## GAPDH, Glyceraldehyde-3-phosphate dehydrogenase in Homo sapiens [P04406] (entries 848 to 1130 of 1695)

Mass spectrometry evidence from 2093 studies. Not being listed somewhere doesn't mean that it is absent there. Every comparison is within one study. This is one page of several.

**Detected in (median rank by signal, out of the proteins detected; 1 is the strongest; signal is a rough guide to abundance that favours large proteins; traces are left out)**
- intervertebral disc | rank 27 of 750 (2 studies, 2 to 52)
- U-87 MG cells | rank 71 of 5200 (4 studies, 3 to 180)
- thyroid | rank 44 of 1900 (3 studies, 7 to 81)
- striatum | rank 29 of 840 (1 study)
- myocardium | rank 54 of 2800 (1 study)
- placental villi | rank 58 of 3200 (1 study)
- synovial fibroblasts | rank 48 of 2200 (3 studies, 2 to 77)
- duodenum | rank 38 of 1300 (2 studies, 35 to 42)
- COR-L24 cells | rank 98 of 8500 (1 study)
- spinal cord | rank 31 of 820 (1 study)
- sweat | rank 34 of 920 (2 studies, 32 to 36)
- cerebellar white matter | rank 34 of 890 (1 study)
- testis | rank 72 of 3900 (2 studies, 54 to 90)
- saliva (microbial community with Homo sapiens) | rank 39 of 1100 (1 study)
- jaw bone | rank 16 of 190 (1 study)
- abdominal aorta | rank 29 of 600 (1 study)
- colon mucosa | rank 72 of 3700 (4 studies, 10 to 140)
- dorsal subventricular zone | rank 33 of 770 (1 study)
- semen | rank 42 of 1300 (2 studies, 38 to 46)
- umbilical artery | rank 27 of 500 (1 study)
- N/TERT-1 keratinocytes | rank 100 of 6900 (1 study)
- skin dermal-epidermal junction | rank 37 of 920 (1 study)
- outer annulus fibrosus | rank 48 of 1500 (1 study)
- temporal artery | rank 84 of 4200 (1 study)
- trigeminal ganglion | rank 63 of 2300 (1 study)
- adipose-derived mesenchymal stromal cells | rank 10 of 57 (1 study)
- ocular surface | rank 53 of 1600 (1 study)
- subcutaneous adipose tissue | rank 74 of 3100 (4 studies, 27 to 170)
- sonicate fluid | rank 58 of 1900 (2 studies, 30 to 86)
- occipital artery | rank 87 of 4200 (1 study)
- HEK293T cells (Homo sapiens with Human immunodeficiency virus 2) | rank 39 of 820 (1 study)
- glomeruli | rank 34 of 610 (4 studies, 21 to 54)
- nasopharyngeal swab (Homo sapiens with Severe acute respiratory syndrome coronavirus 2) | rank 14 of 100 (1 study)
- intracranial artery | rank 29 of 420 (1 study)
- sural nerve | rank 43 of 920 (1 study)
- 1411H cells | rank 68 of 2100 (1 study)
- skin epidermis | rank 23 of 240 (1 study)
- nasal secretions | rank 56 of 1400 (1 study)
- HBLAK cells | rank 75 of 2400 (1 study)
- skull | rank 100 of 4200 (2 studies, 48 to 150)
- SF188 cells | rank 81 of 2800 (1 study)
- prostate tumor orthograft (Homo sapiens with Mus musculus) | rank 84 of 3000 (1 study)
- NUGC-4 cells | rank 75 of 2300 (1 study)
- HEK293T cells (Homo sapiens with Human immunodeficiency virus 1) | rank 44 of 800 (1 study)
- lymph node perfusate | rank 60 of 1500 (1 study)
- pancreatic stroma | rank 71 of 2000 (1 study)
- exocrine pancreas | rank 120 of 5800 (2 studies, 82 to 160)
- stool microbiome (microbial community with Homo sapiens) | rank 43 of 720 (1 study)
- induced hepatocytes | rank 120 of 5900 (1 study)
- mural thrombus | rank 69 of 1700 (1 study)
- mitral valve | rank 74 of 1900 (2 studies, 37 to 110)
- KYSE-270 cells | rank 160 of 8300 (1 study)
- SU.86.86 cells | rank 150 of 7900 (1 study)
- OV231 cells | rank 150 of 7200 (1 study)
- infected red blood cells (Plasmodium falciparum with Homo sapiens) | rank 77 of 1900 (1 study)
- mammary gland | rank 55 of 950 (1 study)
- lung airway cells | rank 72 of 1500 (1 study)
- cervix | rank 40 of 460 (1 study)
- duodenal organoid cells | rank 9 of 23 (1 study)
- sputum | rank 60 of 960 (5 studies, 26 to 100)
- skeletal muscle interstitial fluid | rank 38 of 380 (1 study)
- gingival crevicular fluid | rank 58 of 880 (1 study)
- inner annulus fibrosus | rank 61 of 970 (1 study)
- wound fluid | rank 55 of 750 (1 study)
- stem cell-derived cerebral organoids | rank 150 of 5600 (1 study)
- surgical drain fluid | rank 84 of 1700 (1 study)
- peritoneum | rank 37 of 320 (1 study)
- HCT-15 cells | rank 160 of 5900 (2 studies, 5 to 310)
- ileal organoid cells | rank 10 of 22 (1 study)
- seminal plasma | rank 49 of 460 (2 studies, 35 to 63)
- saliva | rank 54 of 520 (17 studies, middle half 45 to 67)
- bile | rank 110 of 2000 (2 studies, 86 to 130)
- NP/inner annulus fibrosus | rank 76 of 990 (1 study)
- articular cartilage | rank 62 of 630 (3 studies, 38 to 70)
- hair shaft | rank 52 of 440 (3 studies, 41 to 69)
- medulla-derived Silk-Ovarioids | rank 64 of 580 (1 study)
- vertebral bone | rank 51 of 360 (1 study)
- cortex-derived Silk-Ovarioids | rank 66 of 580 (1 study)
- ventricular zone | rank 140 of 2600 (1 study)
- dental plaque (microbial community with Homo sapiens) | rank 140 of 2500 (1 study)
- lens capsule | rank 74 of 680 (2 studies, 69 to 79)
- articular cartilage middle zone | rank 30 of 110 (1 study)
- nucleus pulposus | rank 64 of 450 (2 studies, 50 to 79)
- jejunum | rank 39 of 160 (1 study)
- RT-112 cells | rank 150 of 2600 (2 studies, 20 to 290)
- fingerprint skin | rank 23 of 57 (1 study)
- palmar fascia | rank 40 of 160 (1 study)
- cortical plate | rank 160 of 2600 (1 study)
- kidney perfusate | rank 58 of 310 (1 study)
- SaOS-2 cells | rank 250 of 5400 (2 studies, 43 to 450)
- buccal epithelial cells | rank 72 of 440 (1 study)
- vagina (microbial community with Homo sapiens) | rank 78 of 520 (1 study)
- outer foreskin | rank 84 of 600 (1 study)
- feces | rank 86 of 610 (1 study)
- bronchoalveolar lavage fluid | rank 150 of 1800 (5 studies, 44 to 270)
- bronchoalveolar lavage fluid (Homo sapiens with Severe acute respiratory syndrome coronavirus 2) | rank 99 of 720 (1 study)
- inner foreskin | rank 90 of 580 (1 study)
- gut microbiome (microbial community with Homo sapiens) | rank 110 of 790 (1 study)
- follicular fluid | rank 120 of 980 (1 study)
- articular cartilage deep zone | rank 40 of 99 (1 study)
- amygdala | rank 170 of 1700 (1 study)
- amniotic fluid cells | rank 180 of 1800 (3 studies, 16 to 240)
- breast milk | rank 91 of 460 (1 study)
- annulus fibrosus | rank 45 of 100 (1 study)
- bone marrow-derived mesenchymal stromal cells | rank 120 of 650 (1 study)
- aqueous humor | rank 140 of 740 (6 studies, 59 to 300)
- exhaled breath condensate (Homo sapiens with Mycobacterium tuberculosis) | rank 79 of 240 (1 study)
- articular cartilage superficial zone | rank 60 of 120 (1 study)
- synovial fluid | rank 110 of 400 (2 studies, 83 to 140)
- lymph | rank 93 of 250 (1 study)
- platelet-rich fibrin | rank 80 of 180 (1 study)
- dental calculus (microbial community with Homo sapiens) | rank 56 of 90 (2 studies, 50 to 63)
- chorionic villi | rank 200 of 1100 (2 studies, 73 to 330)
- vitreous humor | rank 150 of 600 (4 studies, 72 to 430)
- urine | rank 190 of 900 (13 studies, middle half 130 to 280)
- feces (microbial community with Homo sapiens) | rank 150 of 500 (4 studies, 54 to 1300)
- exhaled breath condensate | rank 110 of 270 (1 study)
- decidua | rank 320 of 1900 (1 study)
- cerebral thrombus | rank 190 of 530 (1 study)
- OCI-AML2 cells | rank 630 of 5200 (2 studies, 3 to 1300)
- cerebrospinal fluid | rank 250 of 760 (28 studies, middle half 200 to 350)
- MFM223 and MDA-MB-231 cells | rank 760 of 6900 (1 study)
- blood serum | rank 200 of 450 (11 studies, middle half 160 to 240)
- blood plasma (Homo sapiens with Severe acute respiratory syndrome coronavirus 2) | rank 180 of 290 (1 study)
- blood plasma | rank 250 of 460 (24 studies, middle half 210 to 280)

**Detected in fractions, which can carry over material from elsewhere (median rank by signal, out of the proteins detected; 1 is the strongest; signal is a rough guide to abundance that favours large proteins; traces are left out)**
- foreskin fibroblasts, cytoplasm | rank 1 of 5900 (1 study)
- retina, RIPA buffer extract | rank 1 of 4600 (1 study)
- retina, lysis buffer extract | rank 1 of 4400 (1 study)
- lung cancer cell lines, culture medium | rank 1 of 4100 (1 study)
- U2OS cells, mitochondrial membranes | rank 1 of 3600 (1 study)
- engineered vascular tissue, soluble extract | rank 2 of 8100 (1 study)
- AC16 cells, extracellular vesicles | rank 1 of 2000 (1 study)
- frontal cortex, aggregate-depleted supernatant | rank 1 of 1500 (1 study)
- MHCCLM3 cells, extracellular vesicles | rank 1 of 1500 (1 study)
- MHCC97L cells, extracellular vesicles | rank 1 of 1500 (1 study)
- retina, extracellular vesicles | rank 1 of 1300 (1 study)
- NB-EBC1 cells, plasma membrane | rank 2 of 5000 (1 study)
- Brodmann area 39 cortex, sarkosyl-insoluble fraction | rank 1 of 1200 (1 study)
- 16HBE14o- cells, extracellular vesicles | rank 1 of 830 (1 study)
- MT-2 cells, culture medium (Homo sapiens with human T-lymphotropic virus 1) | rank 1 of 830 (1 study)
- fibroblasts, organelles (Homo sapiens with Murine respirovirus) | rank 3 of 6700 (1 study)
- fibroblasts, organelles | rank 3 of 6700 (1 study)
- umbilical vein endothelial cells, mitochondria (Homo sapiens with Acinetobacter baumannii) | rank 2 of 2600 (1 study)
- C-33 A cells, cytoplasm | rank 2 of 2300 (1 study)
- SiHa cells, cytoplasm | rank 2 of 2200 (1 study)
- HCT116 cells, cytoplasm | rank 2 of 3000 (2 studies, 2 to 3)
- U2OS cells, mitochondria-enriched membranes | rank 3 of 3900 (1 study)
- JEG-3 cells, extracellular vesicles (Homo sapiens with Zika virus) | rank 2 of 1600 (1 study)
- white matter, extracellular vesicles | rank 3 of 3500 (1 study)
- brain, extracellular vesicles | rank 3 of 2400 (2 studies, 1 to 5)
- HEK293 cells, soluble fraction | rank 4 of 4300 (1 study)
- kidney organoids, cellular fraction | rank 4 of 4100 (1 study)
- 1411H cells, culture medium | rank 2 of 990 (1 study)
- A549 cells, cytosol (Homo sapiens with Influenza A virus) | rank 1 of 240 (1 study)
- LNCaP cells, extracellular vesicles | rank 4 of 3800 (1 study)
- Caco-2 cells, culture medium | rank 3 of 2000 (1 study)
- fibroblasts, mitochondria-enriched membranes | rank 4 of 3100 (1 study)
- JEG-3 cells, extracellular vesicles | rank 3 of 1600 (1 study)
- OMM2.5 cells, extracellular vesicles | rank 3 of 1600 (1 study)
- NCI-H2081 cells, culture medium | rank 3 of 1400 (1 study)
- LS1034 cells, culture medium | rank 6 of 5700 (1 study)
- HCT116 cells, culture medium | rank 4 of 2500 (1 study)
- angular gyrus, sarkosyl-insoluble fraction | rank 7 of 7500 (1 study)
- pancreatic cancer cell lines, cell surface | rank 5 of 3600 (1 study)
- trophectoderm stem cells, extracellular vesicles | rank 4 of 2300 (1 study)
- C91/PL cells, virions (Homo sapiens with Human T-lymphotropic virus 1) | rank 4 of 2100 (1 study)
- LN-18 cells, culture medium | rank 2 of 510 (1 study)
- 16HBE14o- cells, microvesicles (Homo sapiens with Mycobacteroides abscessus) | rank 6 of 4500 (1 study)
- THP-1 cells, culture medium | rank 4 of 2000 (1 study)
- hippocampus, RIPA buffer extract | rank 6 of 4200 (1 study)
- angular gyrus, Sarkosyl-soluble fraction | rank 6 of 4000 (1 study)
- SK-N-BE(2)-C cells, plasma membrane | rank 7 of 4900 (1 study)
- prostate cancer cells, culture medium | rank 6 of 3600 (2 studies, 3 to 9)
- NBL-S cells, plasma membrane | rank 7 of 4800 (1 study)
- engineered vascular tissue, ECM-enriched extract (guanidine) | rank 9 of 7800 (1 study)
- H3255 cells, culture medium | rank 3 of 840 (1 study)
- apoptotic bodies, extracellular vesicles | rank 5 of 2200 (1 study)
- HEK293F cells, cytoplasm | rank 8 of 5700 (1 study)
- HUVEC, culture medium | rank 6 of 3100 (1 study)
- NGP cells, plasma membrane | rank 8 of 5500 (1 study)
- fibroblasts, nucleus (Homo sapiens with Murine respirovirus) | rank 9 of 6600 (1 study)
- fibroblasts, nucleus | rank 9 of 6600 (1 study)
- MIA PaCa-2 cells, soluble fraction | rank 5 of 2000 (1 study)
- BEAS-2B cells, cytoplasm | rank 7 of 3800 (1 study)
- MIHA cells, extracellular vesicles | rank 5 of 1800 (1 study)
- Kelly cells, plasma membrane | rank 7 of 3400 (1 study)
- spinal cord, synaptoneurosomes | rank 9 of 5500 (1 study)
- hippocampus, lysis buffer extract | rank 8 of 4300 (1 study)
- pancreatic ductal adenocarcinoma cells, secretome | rank 7 of 3100 (1 study)
- SW480 cells, culture medium | rank 9 of 5100 (1 study)
- BJ fibroblasts, protein aggregates | rank 5 of 1500 (1 study)
- Expi293F cells, extracellular vesicles | rank 7 of 2900 (1 study)
- NLF cells, plasma membrane | rank 9 of 4300 (1 study)
- NCCIT cells, membranes | rank 8 of 3400 (1 study)
- A549 cells, cytosol | rank 2 of 210 (1 study)
- T98G cells, culture medium | rank 3 of 450 (1 study)
- brain microvascular endothelial cells, extracellular vesicles (Homo sapiens with Escherichia coli) | rank 5 of 1200 (1 study)
- MEG-01 cells, secretome | rank 7 of 2300 (1 study)
- 16HBE14o- cells, microvesicles | rank 9 of 3800 (1 study)
- IGR37 cells, insoluble secretome fraction | rank 3 of 420 (1 study)
- trophectoderm stem cells, nanovesicles | rank 7 of 2100 (1 study)
- SU-DHL-5 cells, chromatin | rank 9 of 3400 (1 study)
- colorectal cancer cell lines, culture medium | rank 10 of 4100 (1 study)
- CD4+ T cells, extracellular vesicles | rank 5 of 1000 (1 study)
- IMR-90 cells, lysosomes | rank 6 of 1300 (1 study)
- Man-13 embryonic stem cells, culture medium | rank 8 of 2300 (1 study)
- MDA-MB-231 cells, cytosol | rank 11 of 4200 (1 study)
- SH-SY5Y cells, plasma membrane | rank 12 of 4600 (1 study)
- A431 cells, culture medium | rank 6 of 1100 (1 study)
- HaCaT cells, culture medium | rank 6 of 1100 (3 studies, 6 to 69)
- PLB-985 cells, extracellular vesicles | rank 7 of 1500 (1 study)
- frontal cortex, high-speed pellet | rank 6 of 1100 (1 study)
- MDS-L cells, nucleus | rank 9 of 2400 (1 study)
- pancreatic cancer cell lines, nucleus | rank 10 of 2800 (1 study)
- fetal cortex cerebroids, cellular CHAPS-soluble fraction | rank 10 of 2700 (1 study)
- H1299 cells, extracellular vesicles | rank 5 of 640 (1 study)
- IMR-90 cells, soluble fraction | rank 17 of 7100 (1 study)
- MDA-MB-468 cells, culture medium | rank 10 of 2400 (1 study)
- HEK293 cells, cytosol | rank 10 of 2200 (2 studies, 6 to 13)
- HEK293F cells, cytosol | rank 11 of 2900 (1 study)
- PLB-985 cells, extracellular vesicles (Homo sapiens with Aspergillus fumigatus) | rank 8 of 1500 (1 study)
- U-87 MG cells, extracellular vesicles | rank 3 of 210 (1 study)
- HS-5 cells, culture medium | rank 9 of 1900 (1 study)
- virions (Zaire ebolavirus with Homo sapiens) | rank 12 of 3300 (1 study)
- iPSC-derived motor neurons, synaptosomes | rank 12 of 3300 (1 study)
- breast cancer cell lines, culture medium | rank 8 of 1500 (1 study)
- HIPEC cells, extracellular vesicles (Homo sapiens with Human betaherpesvirus 5) | rank 10 of 2300 (1 study)
- prefrontal cortex, large extracellular vesicles | rank 7 of 1100 (1 study)
- MDA-MB-231 cells, culture medium | rank 10 of 2300 (4 studies, 2 to 29)
- cerebral cortex, synaptoneurosomes | rank 16 of 5400 (1 study)
- HEK293 cells, culture medium | rank 11 of 2500 (1 study)
- brain microvascular endothelial cells, culture medium | rank 9 of 1700 (1 study)
- induced pluripotent stem cells, culture medium | rank 9 of 1600 (1 study)
- brain, extracellular matrix | rank 8 of 1200 (1 study)
- brain microvascular endothelial cells, extracellular vesicles | rank 9 of 1500 (3 studies, 7 to 12)
- HEK293T cells, lysosomes | rank 12 of 2700 (1 study)
- HIPEC cells, extracellular vesicles | rank 11 of 2200 (1 study)
- U937 cells, culture medium | rank 11 of 2100 (1 study)
- brain, total lysate | rank 8 of 1100 (1 study)
- red blood cells, membrane vesicles | rank 5 of 410 (1 study)
- KM12L4a cells, culture medium | rank 13 of 2700 (1 study)
- BxPC-3 cells, extracellular vesicles | rank 15 of 3600 (2 studies, 12 to 18)
- MT-2 cells, extracellular vesicles (Homo sapiens with human T-lymphotropic virus 1) | rank 6 of 570 (1 study)
- DOK cells, migrasomes | rank 12 of 2300 (1 study)
- HEK293 cells, extracellular vesicles | rank 7 of 770 (1 study)
- KE-37 cells, centrosomes | rank 14 of 3000 (1 study)
- BLaER1 cells, chromatin | rank 18 of 4800 (1 study)
- T128 cells, cell surface | rank 14 of 2800 (1 study)
- fibroblasts, cytosol | rank 21 of 6100 (1 study)
- umbilical cord mesenchymal stem cells, extracellular vesicles | rank 3 of 120 (1 study)
- fibroblasts, cytosol (Homo sapiens with Murine respirovirus) | rank 21 of 5900 (1 study)
- cingulate gyrus, sarkosyl-insoluble fraction | rank 9 of 1100 (1 study)
- PNT2 cells, membranes | rank 15 of 3000 (1 study)
- SH-SY5Y cells, extracellular neuromelanin-like granules | rank 12 of 1900 (1 study)
- MIA PaCa-2 cells, culture medium | rank 14 of 2500 (3 studies, 5 to 190)
- Jurkat cells, extracellular vesicles | rank 16 of 3100 (2 studies, 9 to 22)
- HD-MB03 cells, nucleus | rank 13 of 2200 (1 study)
- iPSC-derived astrocytes, extracellular vesicles | rank 17 of 3600 (1 study)
- iPSC-derived astrocytes, extracellular vesicles (Homo sapiens with JC polyomavirus) | rank 17 of 3600 (1 study)
- kidney organoids, extracellular matrix | rank 17 of 3500 (1 study)
- bronchial epithelial cells, mucus | rank 18 of 4000 (1 study)
- HEK293T cells, FUS droplets | rank 14 of 2400 (1 study)
- red blood cells, membranes | rank 8 of 770 (2 studies, 6 to 10)
- U2OS cells, nucleus | rank 17 of 3100 (1 study)
- LN-308 cells, culture medium | rank 10 of 1100 (1 study)
- breast adipose tissue, extracellular vesicles | rank 15 of 2300 (1 study)
- nasal epithelial cells, mucus | rank 20 of 4000 (1 study)
- virions (Human betaherpesvirus 5 with Homo sapiens) | rank 16 of 2300 (2 studies, 12 to 19)
- Ewing sarcoma xenograft tumors, plasma membrane (Homo sapiens with Mus musculus) | rank 14 of 1800 (1 study)
- brain white matter, myelin | rank 22 of 4600 (1 study)
- KG-1a cells, SMA-resistant membranes | rank 17 of 2700 (1 study)
- glioblastoma cells, mitochondria-associated membranes | rank 29 of 7500 (1 study)
- lung, soluble fraction | rank 16 of 2300 (1 study)
- spinal cord, insoluble fraction | rank 9 of 690 (1 study)
- cerebral cortex, sarkosyl-insoluble fraction | rank 15 of 1800 (1 study)
- CD8+ T cell blasts, extracellular vesicles | rank 3 of 71 (1 study)
- PANC-1 cells, extracellular vesicles | rank 18 of 2500 (1 study)
- fetal cortex cerebroids, soluble ECM fraction | rank 19 of 2800 (1 study)
- DiFi cells, extracellular nanoparticles | rank 13 of 1300 (1 study)
- circulating angiogenic cells, culture medium | rank 12 of 1100 (1 study)
- LAPC-4 cells, extracellular vesicles | rank 27 of 5600 (1 study)
- primary NK cells, extracellular vesicles | rank 15 of 1700 (1 study)
- brain, sarkosyl-insoluble fraction | rank 18 of 2500 (1 study)